Title: Lsm4, U6 snRNA-associated Sm-like protein LSm4 in Mus musculus (entries 1 to 163 of 327)

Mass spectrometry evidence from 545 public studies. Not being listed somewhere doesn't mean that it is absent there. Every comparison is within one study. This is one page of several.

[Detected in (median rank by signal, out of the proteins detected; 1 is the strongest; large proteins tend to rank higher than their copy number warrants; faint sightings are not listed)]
γδT17 cells — no. 480 of 6100 (1 study)
pancreatic cancer cells — no. 610 of 7100 (1 study)
lung adenocarcinoma cells — no. 560 of 5500 (1 study)
blood myeloid cells — no. 630 of 6000 (1 study)
thymus — no. 740 of 7800 (3 studies, 540 to 780)
pluripotent stem cells — no. 710 of 7000 (1 study)
Neuro-2a cells — no. 760 of 6900 (3 studies, 370 to 2300)
J774A.1 cells — no. 740 of 5900 (1 study)
neuroblastoma tumor — no. 880 of 8200 (2 studies, 410 to 1400)
Hepa 1-6 cells — no. 760 of 6100 (2 studies, 440 to 1100)
oocytes and preimplantation embryos — no. 500 of 2600 (1 study)
CGR8 cells — no. 770 of 6000 (1 study)
spleen — no. 860 of 7000 (10 studies, middle half 770 to 1400)
small cell lung cancer cells — no. 800 of 5700 (1 study)
CD4+ T cells — no. 920 of 6100 (9 studies, middle half 810 to 1300)
spermatogonia — no. 910 of 5900 (2 studies, 860 to 970)
marginal zone B cells — no. 850 of 4900 (1 study)
peritoneal macrophages — no. 1000 of 6800 (1 study)
head — no. 930 of 5800 (1 study)
splenic marginal zone B cells — no. 860 of 4900 (1 study)
neural progenitor cells — no. 840 of 4600 (2 studies, 480 to 1200)
renal proximal tubule cells — no. 560 of 2000 (1 study)
mast cells — no. 1000 of 6600 (1 study)
BMA3.1A7 cells — no. 920 of 5500 (1 study)
spermatocytes — no. 1000 of 7000 (1 study)
pancreatic cancer organoids — no. 910 of 5100 (1 study)
somites — no. 1100 of 7500 (1 study)
spleen B cells — no. 1000 of 5900 (2 studies, 820 to 1200)
anterior presomitic mesoderm — no. 1100 of 7500 (1 study)
pancreatic epithelial cells — no. 960 of 5400 (1 study)
round spermatids — no. 1000 of 6100 (2 studies, 850 to 1200)
bone marrow neutrophils — no. 780 of 3400 (3 studies, 430 to 2200)
rod photoreceptors — no. 440 of 1100 (1 study)
embryo — no. 990 of 5400 (2 studies, 960 to 1000)
retinal progenitor cells — no. 930 of 4700 (1 study)
late 2-cell embryo — no. 1000 of 5200 (2 studies, 880 to 1100)
stomach — no. 1200 of 7700 (3 studies, 1000 to 2100)
RAW264.7 cells — no. 1000 of 5100 (4 studies, 750 to 1100)
blood progenitor cells — no. 1300 of 8300 (1 study)
CLU177 cells — no. 910 of 4100 (1 study)
late 1-cell embryo — no. 1000 of 5200 (2 studies, 860 to 1200)
BV-2 cells — no. 1100 of 6100 (4 studies, 1000 to 1300)
posterior presomitic mesoderm — no. 1200 of 7400 (1 study)
CD8+ T cells — no. 1200 of 6500 (14 studies, middle half 730 to 1700)
splenic red pulp macrophages — no. 1200 of 6400 (1 study)
Y1 cells — no. 850 of 3400 (1 study)
embryonic cerebral cortex — no. 1200 of 6200 (2 studies, 1000 to 1400)
bone marrow — no. 1200 of 6200 (3 studies, 1200 to 1600)
Hoxb8 progenitor cells — no. 1100 of 4800 (1 study)
retina — no. 1000 of 4500 (12 studies, middle half 740 to 1200)
microglia — no. 1200 of 6100 (8 studies, middle half 930 to 1400)
intestinal epithelial cells — no. 1300 of 7300 (1 study)
hematopoietic progenitor cells — no. 1300 of 6600 (1 study)
spinal cord stem cell cultures — no. 1400 of 7700 (1 study)
morula — no. 1000 of 4300 (2 studies, 680 to 1400)
cancer-associated fibroblasts — no. 1200 of 5500 (1 study)
intestine — no. 1200 of 6000 (4 studies, 820 to 2700)
germinal vesicle oocytes — no. 990 of 3800 (2 studies, 960 to 1000)
cultured microglia — no. 1400 of 7000 (1 study)
activated B cells — no. 1400 of 7800 (2 studies, 1400 to 1500)
embryonic stem cells — no. 1200 of 4900 (26 studies, middle half 930 to 1500)
mIMCD-3 cells — no. 1200 of 5100 (2 studies, 770 to 1600)
cytotoxic T cells — no. 1300 of 6600 (5 studies, 1200 to 2200)
hippocampal neurons — no. 1500 of 8000 (1 study)
cerebral microvessels — no. 810 of 2300 (1 study)
cortical GFP-negative cells — no. 1100 of 3900 (2 studies, 770 to 1400)
MPC3 cells — no. 860 of 2500 (1 study)
NIH-3T3 cells — no. 1200 of 4600 (8 studies, middle half 940 to 1800)
intestinal crypts — no. 1100 of 4100 (1 study)
AML12 cells — no. 1100 of 4100 (3 studies, 690 to 1100)
3T3-L1 adipocytes — no. 940 of 3000 (1 study)
IMG microglial cells — no. 1500 of 7700 (2 studies, 1400 to 1700)
MIN6 cells — no. 1600 of 8300 (1 study)
cardiac outflow tract — no. 1400 of 6200 (1 study)
femur — no. 1400 of 6200 (1 study)
pelvis — no. 1400 of 6100 (1 study)
forearm bone — no. 1500 of 6400 (1 study)
cone photoreceptors — no. 620 of 1100 (1 study)
skin — no. 970 of 2700 (3 studies, 960 to 1200)
neocortex — no. 1300 of 5100 (1 study)
MII oocytes — no. 1400 of 5200 (3 studies, 730 to 1400)
muscle stem cells — no. 1400 of 5900 (2 studies, 1100 to 1800)
bone marrow pro/pre-B cells — no. 1200 of 4200 (1 study)
midbrain — no. 1400 of 5100 (1 study)
embryonic fibroblasts — no. 1500 of 5900 (22 studies, middle half 1300 to 1800)
8-cell embryo — no. 1200 of 3900 (2 studies, 1000 to 1400)
preMegE bone marrow progenitors — no. 1300 of 4200 (1 study)
Ba/F3 cells — no. 1400 of 5300 (2 studies, 1200 to 1600)
oocytes — no. 860 of 2000 (7 studies, 260 to 1400)
4-cell embryo — no. 1200 of 3600 (2 studies, 1100 to 1200)
brain endothelial cells — no. 1400 of 5500 (3 studies, 1100 to 1700)
ovary — no. 1600 of 6900 (2 studies, 830 to 2500)
activated splenocytes — no. 1400 of 5000 (1 study)
MEF cells — no. 1400 of 5100 (1 study)
kidney medullary cells — no. 1300 of 4200 (1 study)
mammary tumor cells — no. 1000 of 2800 (2 studies, 780 to 1300)
Th2 cells — no. 1700 of 7200 (2 studies, 1200 to 2200)
large intestine — no. 1700 of 7300 (1 study)
cerebellum — no. 1600 of 6000 (7 studies, 700 to 3200)
primary myoblasts — no. 1400 of 5000 (2 studies, 850 to 2000)
dorsal root ganglion — no. 1900 of 8800 (2 studies, 1500 to 2300)
Pfa1 cells — no. 1300 of 4100 (1 study)
gonadal white adipocytes — no. 1800 of 7600 (1 study)
paw skin — no. 1700 of 6900 (2 studies, 1600 to 1800)
cortical neurons — no. 1500 of 5200 (8 studies, middle half 1300 to 2200)
peritoneal exudate cells — no. 1400 of 4700 (1 study)
primary neurons — no. 2000 of 9200 (1 study)
full-grown oocytes — no. 1200 of 3200 (2 studies, 840 to 1500)
LM3 cells — no. 1600 of 5800 (1 study)
C2C12 cells — no. 1800 of 7200 (1 study)
mini-oocytes — no. 1600 of 6000 (1 study)
jejunum — no. 1600 of 5400 (3 studies, 810 to 1700)
fetal liver HSPCs — no. 1300 of 3800 (1 study)
leukemia stem cells — no. 1700 of 6100 (2 studies, 930 to 2400)
neural stem cells — no. 1400 of 4000 (3 studies, 800 to 2000)
gastruloids — no. 1500 of 5000 (1 study)
neural retina — no. 1700 of 6200 (2 studies, 1200 to 2200)
visceral adipose tissue — no. 2000 of 8700 (1 study)
calvarial osteoblasts — no. 1500 of 4800 (1 study)
testis — no. 1800 of 6600 (6 studies, 780 to 3400)
Th17 cells — no. 1500 of 4600 (2 studies, 940 to 2000)
1-cell embryo — no. 990 of 2000 (2 studies, 970 to 1000)
pancreas — no. 1900 of 7400 (2 studies, 1800 to 2100)
fibroblasts — no. 1800 of 6400 (2 studies, 1100 to 2600)
immortalized bone marrow-derived macrophages — no. 1600 of 4800 (4 studies, 810 to 3300)
NCU10K cells — no. 1400 of 3600 (1 study)
granulosa cells — no. 1300 of 3200 (1 study)
bone marrow monocytes — no. 1500 of 4100 (1 study)
bEnd.3 cells — no. 1700 of 5300 (2 studies, 1500 to 2000)
skeletal muscle — no. 1500 of 4200 (6 studies, 960 to 2200)
2-cell embryo — no. 1000 of 1800 (2 studies, 960 to 1100)
EpH4 cells — no. 1000 of 1800 (1 study)
Hoxb8-derived neutrophils — no. 1500 of 3900 (1 study)
subcutaneous adipose tissue — no. 2200 of 8700 (1 study)
immortalized macrophages — no. 1700 of 4900 (1 study)
blood basophils — no. 1500 of 3700 (1 study)
preosteoclasts — no. 1800 of 5600 (1 study)
Paneth cells — no. 1700 of 4600 (1 study)
naive CD8+ T cells — no. 1700 of 4700 (2 studies, 1100 to 2300)
intestinal organoids — no. 1700 of 4600 (3 studies, 670 to 1800)
osteoclasts — no. 1500 of 3400 (1 study)
T cells — no. 2000 of 6100 (3 studies, 900 to 2300)
lung — no. 1900 of 6000 (16 studies, middle half 1300 to 2700)
preCFU-E bone marrow progenitors — no. 1700 of 4400 (1 study)
kidney — no. 1900 of 5900 (14 studies, middle half 1800 to 3200)
small intestine — no. 1900 of 6000 (2 studies, 1600 to 2300)
LLC cells — no. 1900 of 5500 (1 study)
GT1-7 cells — no. 1500 of 3700 (1 study)
cortical cultures (Mus musculus with Human alphaherpesvirus 1) — no. 1600 of 4100 (1 study)
pre-B cells — no. 1400 of 3000 (2 studies, 1100 to 1700)
hepatoma cells — no. 2400 of 8600 (1 study)
tail tendon — no. 1200 of 2300 (1 study)
AML cells — no. 1900 of 5600 (1 study)
alveolar macrophages — no. 1600 of 4000 (1 study)
B cells — no. 2200 of 6800 (2 studies, 970 to 3300)
blastocyst — no. 1700 of 4300 (4 studies, 1400 to 2900)
lens — no. 1500 of 3100 (2 studies, 980 to 2000)
cortical neurons (Mus musculus with West Nile virus) — no. 1900 of 4800 (1 study)
thoracic aorta — no. 2400 of 7900 (1 study)
left ventricle — no. 1900 of 4900 (3 studies, 1900 to 2100)
pancreatic islets — no. 2100 of 5900 (5 studies, 1000 to 2700)
naive CD4+ T cells — no. 1700 of 3800 (3 studies, 1400 to 1900)
lineage-negative bone marrow cells — no. 1700 of 4000 (1 study)